GLDH, L-galactono-1,4-lactone dehydrogenase, mitochondrial, Arabidopsis thaliana

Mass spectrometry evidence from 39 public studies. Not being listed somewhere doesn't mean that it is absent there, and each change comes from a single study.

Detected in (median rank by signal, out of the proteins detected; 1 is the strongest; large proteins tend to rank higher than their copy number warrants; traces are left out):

  cell suspension culture; no. 530 of 4800 (1 study)
  cultured cells; no. 740 of 3500 (3 studies, 310 to 1600)
  mature pollen; no. 820 of 3700 (1 study)
  seed; no. 1600 of 7800 (1 study)
  leaf epidermis; no. 1100 of 3700 (1 study)
  leaf epidermis (Arabidopsis thaliana with Fusarium graminearum); no. 1300 of 3600 (1 study)
  leaf; no. 1500 of 3200 (5 studies, 1100 to 1700)
  whole plant; no. 1800 of 4600 (5 studies, 1600 to 5000)
  seedling; no. 2000 of 4700 (13 studies, middle half 1700 to 2400)
  root; no. 2500 of 6600 (5 studies, 1400 to 5400)
  shoot; no. 2700 of 5200 (4 studies, 1700 to 4300)

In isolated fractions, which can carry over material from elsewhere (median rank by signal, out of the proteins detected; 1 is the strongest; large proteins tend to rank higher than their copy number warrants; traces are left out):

  pollen, mitochondria; no. 240 of 880 (1 study)
  root, plasma membrane; no. 710 of 4800 (1 study)
  seed, polysomes; no. 810 of 5300 (1 study)
  cell suspension culture, soluble fraction; no. 1500 of 6000 (1 study)

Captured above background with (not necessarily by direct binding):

  mitochondria from flower buds of Arabidopsis thaliana expressing the IMTACT construct | IMTACT affinity-purified vs crude mitochondrial fraction, flower buds | 2.8-fold (n=4)
  mRACE affinity purifications from Arabidopsis thaliana root cultures | mRACE pull-down of MTF-labelled mitochondria vs wild-type negative control, root cultures | 2.1-fold (n=3)